5565612 – GILT-like protein 1 isoform X1 in Aedes aegypti [Q1HR29]

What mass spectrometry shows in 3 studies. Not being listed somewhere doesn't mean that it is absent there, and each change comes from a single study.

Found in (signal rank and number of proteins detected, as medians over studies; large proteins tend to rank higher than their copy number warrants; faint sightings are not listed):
- adult female	rank 150 of 450 (1 study)
- larva	rank 210 of 860 (1 study)
- testis (Aedes aegypti with Wolbachia pipientis)	rank 810 of 2400 (1 study)
- midgut	rank 990 of 2900 (1 study)
- embryo (Aedes aegypti with Wolbachia pipientis)	rank 730 of 1000 (1 study)